ABLIM1 (Actin binding LIM protein 1) in Canis lupus

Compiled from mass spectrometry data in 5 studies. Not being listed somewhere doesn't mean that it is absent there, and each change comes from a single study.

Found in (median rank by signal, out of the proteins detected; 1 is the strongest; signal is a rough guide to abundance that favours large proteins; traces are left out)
endothelial colony-forming cells | no. 3500 of 7200 (1 study)

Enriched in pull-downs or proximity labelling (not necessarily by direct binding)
BirA*-Afadin fusions vs BirA* alone — streptavidin pull-downs of biotinylated proteins from MDCK T23 cells — quantified only in Afadin BioID (n=2)
claudin 10b pull-down vs GFP alone — anti-GFP pull-downs from MDCK-C7 cells expressing tagged human claudins or GFP — 2.4-fold (n=4)
Pals1-APEX2-EGFP with H2O2 (0 min) vs no-peroxide control — streptavidin pull-downs of APEX2 proximity-labelled proteins from MDCK-II cells — quantified only in Pals1 0 min (n=3)

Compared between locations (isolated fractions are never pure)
duodenum vs stomach — gastrointestinal mucus from dogs — quantified only in Stomach (n=2)